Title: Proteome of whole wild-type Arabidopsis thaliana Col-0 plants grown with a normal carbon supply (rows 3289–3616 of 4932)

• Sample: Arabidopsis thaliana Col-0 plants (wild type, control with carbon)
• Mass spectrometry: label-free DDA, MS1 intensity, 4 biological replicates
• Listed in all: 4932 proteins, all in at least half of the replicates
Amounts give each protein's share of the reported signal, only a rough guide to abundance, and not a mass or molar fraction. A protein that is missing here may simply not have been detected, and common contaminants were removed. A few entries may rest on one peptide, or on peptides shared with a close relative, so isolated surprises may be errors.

Gene	Protein name	Abundance (ppm)
UKL3	Uridine kinase-like protein 3	6.6
At2g22230	3-hydroxyacyl-[acyl-carrier-protein] dehydratase	6.6
At4g26370	Antitermination NusB domain-containing protein	6.6
PWP2	Periodic tryptophan protein 2	6.6
AT1G03110.1	tRNA modification 82	6.6
At5g24260	At5g24260	6.6
SEC221	25.3 kDa vesicle transport protein SEC22-1	6.6
At1g72960	Protein ROOT HAIR DEFECTIVE 3 homolog 1	6.6
CCD8	Carotenoid cleavage dioxygenase 8, chloroplastic	6.6
At5g45590	(thale cress) hypothetical protein	6.6
At4g12790	GPN-loop GTPase 3	6.6
At3g16850	Polygalacturonase Clade F 5	6.6
At3g26410	tRNA modification 11	6.6
At2g27010	cytochrome P450, family 705, subfamily A, polypeptide 9	6.6
PREP2	Presequence protease 2, chloroplastic/mitochondrial	6.6
REIL1	Cytoplasmic 60S subunit biogenesis factor REI1 homolog 1	6.6
OST1A	Dolichyl-diphosphooligosaccharide--protein glycosyltransferase subunit 1A	6.6
NIT2	Nitrilase 2	6.5
GLCNAC1PUT2	UDP-N-acetylglucosamine diphosphorylase 2	6.5
RABA5C	Ras-related protein RABA5c	6.5
At1g20760	Arabidopsis thaliana EH domain containing protein 1	6.5
MIND1	Septum site-determining protein minD homolog, chloroplastic	6.5
At4g15640	Adenylyl cyclase	6.5
AT3G15690.2	biotin/lipoyl attachment domain containing 3, BCCP-Like Protein 2	6.5
CID6	Polyadenylate-binding protein-interacting protein 6	6.5
MENB	1,4-dihydroxy-2-naphthoyl-CoA synthase, peroxisomal	6.5
CID4	Polyadenylate-binding protein-interacting protein 4	6.5
OEP37	Outer envelope pore protein 37, chloroplastic	6.5
At3g25290	Cytochrome b561 and DOMON domain-containing protein At3g25290	6.5
At4g32605	AT4G32605 protein	6.4
HCF173	Protein HIGH CHLOROPHYLL FLUORESCENCE PHENOTYPE 173, chloroplastic	6.4
At5g24840	tRNA (guanine-N(7)-)-methyltransferase	6.4
BET11	Bet1-like SNARE 1-1	6.4
At5g67290	Uncharacterized protein At5g67290	6.4
At3g01790	At1g01640	6.4
VPS45	Vacuolar protein sorting-associated protein 45 homolog	6.4
COG5	Conserved oligomeric Golgi complex subunit 5	6.4
FMOGS-OX1	Flavin-containing monooxygenase FMO GS-OX1	6.4
4CL2	4-coumarate--CoA ligase 2	6.4
At2g23370	Cyclin delta-3	6.4
UGT71C1	Flavonol 3-O-glucosyltransferase UGT71C1	6.4
At5g48220	indole-3-glycerol-phosphate synthase	6.4
At2g30620	Histone H1.2	6.4
RPL2-C	Large ribosomal subunit protein uL2my, C-terminal part	6.4
GCP2	Gamma-tubulin complex component 2	6.4
CBSDUF1	DUF21 domain-containing protein At4g14240	6.4
AIR9	187-kDa microtubule-associated protein AIR9	6.3
At5g23840	MD-2-related lipid-recognition domain-containing protein	6.3
PDIL5-2	Protein disulfide-isomerase 5-2	6.3
SMC4	Structural maintenance of chromosomes protein 4	6.3
CSU2	Protein COP1 SUPPRESSOR 2	6.3
At3g06040	Ribosomal protein L12/ ATP-dependent Clp protease adaptor protein ClpS family protein	6.3
FTSH4	ATP-dependent zinc metalloprotease FTSH 4, mitochondrial	6.3
At3g54130	Ataxin-3 homolog	6.3
SIS3	E3 ubiquitin-protein ligase SIS3	6.3
At5g42570	Endoplasmic reticulum transmembrane protein	6.3
At3g05130	Uncharacterized protein	6.3
AT3G23640.3	heteroglycan glucosidase 1	6.3
AHP3	Histidine-containing phosphotransfer protein 3	6.3
At4g39820	Uncharacterized protein At4g39820	6.2
AT4G22010.1	SKU5 similar 4	6.2
CK1	Probable choline kinase 1	6.2
CRY2	Cryptochrome-2	6.2
XK1	D-ribulose kinase	6.2
At1g76050	RNA pseudouridine synthase 2, chloroplastic	6.2
At5g57170	MIF/D-DT-like 1	6.2
PAI1	N-(5'-phosphoribosyl)anthranilate isomerase 1, chloroplastic	6.1
UGT79B2	UDP-glycosyltransferase 79B2	6.1
CYC1-2	Cytochrome c1 2, heme protein, mitochondrial	6.1
DABB1	Stress-response A/B barrel domain-containing protein DABB1	6.1
VTI11	Vesicle transport v-SNARE 11	6.1
At3g62470	Pentatricopeptide repeat-containing protein At3g62470, mitochondrial	6.1
PU1	Pullulanase 1, chloroplastic	6
JAL20	Jacalin-related lectin 20	6
AT3G52500.1		6
SNX2A	Sorting nexin 2A	6
FYPP1	Phytochrome-associated serine/threonine-protein phosphatase 1	6
DHNAT1	1,4-dihydroxy-2-naphthoyl-CoA thioesterase 1	6
ATP6-1	ATP synthase subunit a-1	6
SBE2.1	1,4-alpha-glucan-branching enzyme 2-1, chloroplastic/amyloplastic	6
At5g27820	(thale cress) hypothetical protein	6
RBG6	Small ribosomal subunit protein mS86	6
BHLH125	Transcription factor bHLH125	6
At1g60080	Ribosomal RNA-processing protein 43	6
HOL3	Probable thiol methyltransferase 2	6
At5g59680	Probable LRR receptor-like serine/threonine-protein kinase At5g59680	6
ACA11	Putative calcium-transporting ATPase 11, plasma membrane-type	6
AT5G66920.1	SKU5 similar 17	5.9
At1g26815	FBD domain family	5.9
At4g22300	Probable carboxylesterase SOBER1-like	5.9
At4g39880	Large ribosomal subunit protein uL23m	5.9
AT1G65540.3	leucine zipper-EF-hand-containing transmembrane protein 2	5.9
AT1G67630.1	DNA polymerase alpha 2, EMBRYO DEFECTIVE 2814	5.9
UGE4	UDP-glucose 4-epimerase 4	5.9
IMP1B	Mitochondrial ATP-independent inner membrane protease subunit 2	5.9
AAO3	Abscisic-aldehyde oxidase	5.9
UBC35	Ubiquitin-conjugating enzyme E2 35	5.8
SVR1	Putative ribosomal large subunit pseudouridine synthase SVR1, chloroplastic	5.8
At1g51730	Ubiquitin-conjugating enzyme family protein	5.8
NAGS2	Probable amino-acid acetyltransferase NAGS2, chloroplastic	5.8
At2g32600	At2g32600/T26B15.16	5.8
TK1B	Thymidine kinase b	5.8
At4g26650	HnRNP-like protein	5.8
At3g07690	Glycerol-3-phosphate dehydrogenase [NAD(+)] At3g07690, cytosolic	5.8
At2g40730	cytoplasmic tRNA export protein	5.8
At1g80270	Pentatricopeptide repeat-containing protein At1g80270, mitochondrial	5.8
At1g24360	3-oxoacyl-[acyl-carrier-protein] reductase, chloroplastic	5.8
MAP1A	Methionine aminopeptidase 1A	5.8
RRP44A	Exosome complex exonuclease RRP44 homolog A	5.8
AGD7	ADP-ribosylation factor GTPase-activating protein AGD7	5.8
TIM8	Mitochondrial import inner membrane translocase subunit TIM8	5.7
At5g01010	Uncharacterized protein At5g01010	5.7
At2g36145	Expressed protein	5.7
At5g04440	(thale cress) hypothetical protein	5.7
MFDX2	Adrenodoxin-like protein 2, mitochondrial	5.7
PSD	Exportin-T	5.7
CDC6B	Cell division control protein 6 homolog B	5.7
At5g42720	Beta-1,3-glucanase-like protein	5.7
At2g47640	Small nuclear ribonucleoprotein Sm D2	5.7
BGAL9	Beta-galactosidase 9	5.7
DHAPRD	Glycerol-3-phosphate dehydrogenase [NAD(+)] 1, chloroplastic	5.7
WIN2	Probable protein phosphatase 2C 59	5.6
AT1G09850.1	xylem bark cysteine peptidase 3	5.6
At1g28000	Pentatricopeptide repeat (PPR) superfamily protein	5.6
TET8	Tetraspanin-8	5.6
PDS5A	Sister chromatid cohesion protein PDS5 homolog A	5.6
At3g30841	Metalloenzyme domain-containing protein	5.6
FTA	Protein farnesyltransferase/geranylgeranyltransferase type-1 subunit alpha	5.6
At2g26210	Uncharacterized protein At2g26210	5.6
VHA-E3	V-type proton ATPase subunit E3	5.6
PHB6	Prohibitin-6, mitochondrial	5.6
At2g39960	Signal peptidase complex subunit 2	5.6
PTAC12	Protein PLASTID TRANSCRIPTIONALLY ACTIVE 12, chloroplastic	5.6
At3g08960	ARM repeat superfamily protein	5.6
AT2G45730.1	tRNA methyltransferase 6	5.6
At4g28410	Root System Architecture 1	5.5
FAS4	ATP-dependent RNA helicase DEAH13	5.5
PTI11	PTI1-like tyrosine-protein kinase 1	5.5
AT3G52230.1		5.5
At5g49900	Non-lysosomal glucosylceramidase	5.5
AT5G46020.1	MUtant, Snc1-Enhancing, 7	5.5
LOX4	Lipoxygenase 4, chloroplastic	5.5
At3g07030	Alba DNA/RNA-binding protein	5.5
PAP17	Purple acid phosphatase 17	5.5
ARD2	Acireductone dioxygenase 2	5.5
At1g15810	Small ribosomal subunit protein uS15c	5.5
SS3	Starch synthase 3, chloroplastic/amyloplastic	5.5
At4g15610	CASP-like protein 1D1	5.5
CPK21	Calcium-dependent protein kinase 21	5.5
At1g32160	At1g32160/F3C3_6	5.5
ENDO5	Endonuclease 5	5.5
FLA17	Fasciclin-like arabinogalactan protein 17	5.5
MOCS3	Adenylyltransferase and sulfurtransferase MOCS3	5.5
AT2G04280.1	At2g04280	5.5
PES	Pescadillo homolog	5.5
TH1	Thiamine biosynthetic bifunctional enzyme TH1, chloroplastic	5.4
FIS1A	Mitochondrial fission 1 protein A	5.4
RPT5B	26S proteasome regulatory subunit 6A homolog B	5.4
SOT8	Cytosolic sulfotransferase 8	5.4
At2g43590	Endochitinase At2g43590	5.4
AGP31	Non-classical arabinogalactan protein 31	5.4
DSC1	Disease resistance-like protein DSC1	5.4
At3g07570	Cytochrome b561 and DOMON domain-containing protein At3g07570	5.4
PDIL2-2	Protein disulfide-isomerase like 2-2	5.4
At1g18980	Germin-like protein subfamily T member 2	5.4
PPD1	PsbP domain-containing protein 1, chloroplastic	5.4
At1g42440	At1g42440/F7F22_7	5.4
PLDGAMMA1	Phospholipase D gamma 1	5.3
At2g39795	Uncharacterized protein At2g39795, mitochondrial	5.3
TIP2-2	Probable aquaporin TIP2-2	5.3
At1g69340	(thale cress) hypothetical protein	5.3
VHA-a2	V-type proton ATPase subunit a2	5.3
SEC6	Exocyst complex component SEC6	5.3
CRR7	Protein CHLORORESPIRATORY REDUCTION 7, chloroplastic	5.3
LIGB	Extradiol ring-cleavage dioxygenase	5.3
At5g01800	Pulmonary surfactant-associated protein B	5.3
TYW1	S-adenosyl-L-methionine-dependent tRNA 4-demethylwyosine synthase	5.3
At1g76060	COMPLEX I ASSEMBLY FACTOR 1, EMBRYO DEFECTIVE 1793	5.3
SQS1	Squalene synthase 1	5.3
CBC2	Serine/threonine-protein kinase 52	5.3
ETFA	Electron transfer flavoprotein subunit alpha, mitochondrial	5.2
At3g43540	Initiation factor 4F subunit (DUF1350)	5.2
GMD1	GDP-mannose 4,6 dehydratase 1	5.2
At4g33945	Armadillo repeat-containing protein 6	5.2
RPSaB	Small ribosomal subunit protein uS2y	5.2
PUX10	Plant UBX domain-containing protein 10	5.2
ATHB-9	Homeobox-leucine zipper protein ATHB-9	5.2
XTH32	Probable xyloglucan endotransglucosylase/hydrolase protein 32	5.1
OEP61	Outer envelope protein 61	5.1
ISA1	Isoamylase 1, chloroplastic	5.1
NCER1	Neutral ceramidase 1	5.1
AT1G07705.2	Negative on TATA less2a	5.1
At3g05520	F-actin-capping protein subunit alpha	5.1
MSI3	WD-40 repeat-containing protein MSI3	5.1
At1g42480	TLR4 regulator/MIR-interacting MSAP protein	5.1
FLN2	Fructokinase-like 2, chloroplastic	5.1
DIN4	2-oxoisovalerate dehydrogenase subunit beta 2, mitochondrial	5.1
At5g05960	AT5G05960 protein	5.1
At4g39860	DUF4057 domain-containing protein	5.1
At1g44835	YbaK/aminoacyl-tRNA synthetase-associated domain-containing protein	5.1
HXK2	Hexokinase-2	5.1
At3g13060	evolutionarily conserved C-terminal region 5	5.1
At2g33630	3-beta hydroxysteroid dehydrogenase/isomerase domain-containing protein	5.1
SAG21	Protein SENESCENCE-ASSOCIATED GENE 21, mitochondrial	5.1
RGTB1	Geranylgeranyl transferase type-2 subunit beta 1	5.1
FAX3	Protein FATTY ACID EXPORT 3, chloroplastic	5.1
SOT11	Cytosolic sulfotransferase 11	5
At5g08160	serine/threonine protein kinase 3	5
HDA5	Histone deacetylase 5	5
At1g48440	Endoplasmic reticulum transmembrane protein	5
PLR3	Probable pinoresinol-lariciresinol reductase 3	5
FMOGS-OX2	Flavin-containing monooxygenase FMO GS-OX2	5
At4g26860	Pyridoxal phosphate homeostasis protein	5
RD29A	Low-temperature-induced 78 kDa protein	5
AT3G01740.1		5
ACP2	Acyl carrier protein 2, chloroplastic	5
At4g17210	Putative WEB family protein At4g17210	4.9
At5g23130	(thale cress) hypothetical protein	4.9
ACER	Alkaline ceramidase	4.9
At5g67220	tRNA-dihydrouridine(16/17) synthase [NAD(P)(+)]	4.9
HULK2	Protein HUA2-LIKE 2	4.9
FLD	Protein FLOWERING LOCUS D	4.9
LPCAT2	Lysophospholipid acyltransferase 2	4.9
UKL1	Uridine/cytidine kinase UKL1, chloroplastic	4.9
At3g50270	HXXXD-type acyl-transferase family protein	4.9
CUL3A	Cullin-3A	4.9
At3g01850	Ribulose-phosphate 3-epimerase	4.9
ILL1	IAA-amino acid hydrolase ILR1-like 1	4.9
LIS	U4/U6 small nuclear ribonucleoprotein PRP4-like protein	4.9
DCP5	Protein decapping 5	4.9
CSN6B	COP9 signalosome complex subunit 6b	4.9
TIC56	Protein TIC 56, chloroplastic	4.9
RPL21M	Large ribosomal subunit protein bL21m	4.9
RABG3E	Ras-related protein RABG3e	4.9
AT3G58676.1	unknown protein	4.8
SCPL8	Serine carboxypeptidase-like 8	4.8
SCAMP4	Secretory carrier-associated membrane protein 4	4.8
ALKBH10B	RNA demethylase ALKBH10B	4.8
ARL2	ADP-ribosylation factor-like protein 2	4.8
NUP58	Nuclear pore complex protein NUP58	4.8
At5g28740	Uncharacterized protein	4.8
At4g20830	Berberine bridge enzyme-like 19	4.8
AT5G47860.1		4.8
TPS8	Probable alpha,alpha-trehalose-phosphate synthase [UDP-forming] 8	4.8
At1g52600	Signal peptidase complex catalytic subunit SEC11	4.8
AT2G17930.1		4.8
FATA	Oleoyl-acyl carrier protein thioesterase 1, chloroplastic	4.8
At3g20800	Cell differentiation protein RCD1 homolog	4.8
LTPG5	Non-specific lipid transfer protein GPI-anchored 5	4.8
LIP2	Octanoyltransferase LIP2, mitochondrial	4.8
DWA2	WD repeat-containing protein DWA2	4.7
At5g65840	Thioredoxin superfamily protein	4.7
AT3G06670.2	PLATINUM SENSITIVE 2 LIKE, Suppressor of MEK 1	4.7
PXG4	Probable peroxygenase 4	4.7
AT1G70200.1	HIGH PHOTOSYNTHETIC EFFICIENCY 1	4.7
At4g03020	Transducin family protein	4.7
At5g12320	(thale cress) hypothetical protein	4.7
DRMH1	Dormancy-associated protein homolog 1	4.7
ENODL8	Early nodulin-like protein 8	4.7
At1g75460	ATP-dependent protease La (LON) domain protein	4.7
At4g01400	Pentatricopeptide repeat-containing protein At4g01400, mitochondrial	4.7
GLUTRBP	Glutamyl-tRNA reductase-binding protein, chloroplastic	4.7
AT5G17270.1		4.7
At5g38660	ACCLIMATION OF PHOTOSYNTHESIS TO ENVIRONMENT	4.7
IMPA3	Importin subunit alpha-3	4.7
CPFTSY	Cell division protein FtsY homolog, chloroplastic	4.7
CFM3A	CRM-domain containing factor CFM3A, chloroplastic/mitochondrial	4.7
At3g06770	Polygalacturonase Clade F 4	4.7
PDK	[Pyruvate dehydrogenase (acetyl-transferring)] kinase, mitochondrial	4.6
GH3.6	Indole-3-acetic acid-amido synthetase GH3.6	4.6
At4g31460	Large ribosomal subunit protein bL28m	4.6
At1g66080	HIKESHI-like, HIKESHI-LIKE PROTEIN1	4.6
BHP	Serine/threonine-protein kinase 12	4.6
RH26	DEAD-box ATP-dependent RNA helicase 26	4.6
TMN2	Transmembrane 9 superfamily member 2	4.6
CYP79F2	Hexahomomethionine N-hydroxylase	4.6
PME1	Pectinesterase 1	4.6
At2g34460	Uncharacterized protein At2g34460, chloroplastic	4.6
SYP121	Syntaxin-121	4.5
CML20	Probable calcium-binding protein CML20	4.5
ALDH3H1	Aldehyde dehydrogenase family 3 member H1	4.5
SAC7	Phosphoinositide phosphatase SAC7	4.5
At5g06120	ARM repeat superfamily protein	4.5
KTI12	Protein KTI12 homolog	4.5
At5g14450	GDSL esterase/lipase At5g14450	4.5
FDH	3-ketoacyl-CoA synthase 10	4.5
At5g64180	Tropomyosin	4.5
At3g62790	NADH dehydrogenase [ubiquinone] iron-sulfur protein 5-B	4.5
At5g58410	E3 ubiquitin-protein ligase listerin	4.5
LACS1	Long chain acyl-CoA synthetase 1	4.5
At3g48250	Pentatricopeptide repeat-containing protein At3g48250, chloroplastic	4.5
ISA2	Isoamylase 2, chloroplastic	4.5
PDF2.3	Defensin-like protein 1	4.4
AT4G35490.2	mitochondrial ribosomal protein L11	4.4
At3g23300	Probable methyltransferase PMT1	4.4
At3g02220	Small acidic-like protein	4.4
At1g55160	WAS/WASL-interacting family protein	4.4
At5g01210	AT5g01210/F7J8_190	4.4
At1g78010	TrmE-type G domain-containing protein	4.4
At4g38930	Ubiquitin fusion degradation UFD1 family protein	4.4
CPSF100	Cleavage and polyadenylation specificity factor subunit 2	4.4
At5g27560	DUF1995 domain protein, putative (DUF1995)	4.4
PAH2	Phosphatidate phosphatase PAH2	4.4
At3g57790	Polygalacturonase Clade F 8	4.4
SIRB	Sirohydrochlorin ferrochelatase, chloroplastic	4.4
RABA4A	Ras-related protein RABA4a	4.4
FATA2	Oleoyl-acyl carrier protein thioesterase 2, chloroplastic	4.4
DAPB2	4-hydroxy-tetrahydrodipicolinate reductase 2, chloroplastic	4.4
APUM5	Pumilio homolog 5	4.4
REC3	Protein REDUCED CHLOROPLAST COVERAGE 3	4.4
KIN11	SNF1-related protein kinase catalytic subunit alpha KIN11	4.4
LIL3.1	Light-harvesting complex-like protein 3 isotype 1, chloroplastic	4.4
At1g13730	At1g13730	4.3
SRF6	Protein STRUBBELIG-RECEPTOR FAMILY 6	4.3
AT5G54370.1		4.3
PYRR	Riboflavin biosynthesis protein PYRR, chloroplastic	4.3
UXS6	UDP-glucuronic acid decarboxylase 6	4.3
VPS3	Vacuolar sorting protein 3	4.3
MRF1	MA3 DOMAIN-CONTAINING TRANSLATION REGULATORY FACTOR 1	4.3
VPS53	Vacuolar protein sorting-associated protein 53 A	4.3
GNL1	ARF guanine-nucleotide exchange factor GNL1	4.3
At5g42470	BRISC and BRCA1-A complex member 2	4.3
RPP0C	Large ribosomal subunit protein uL10x	4.3
VAMP713	Vesicle-associated membrane protein 713	4.3
CYP709B2	Cytochrome P450 709B2	4.3
PGM	Phosphoglycerate mutase-like protein	4.3
At3g15350	AT3g15350/K7L4_15	4.3
CDKB1-2	Cyclin-dependent kinase B1-2	4.3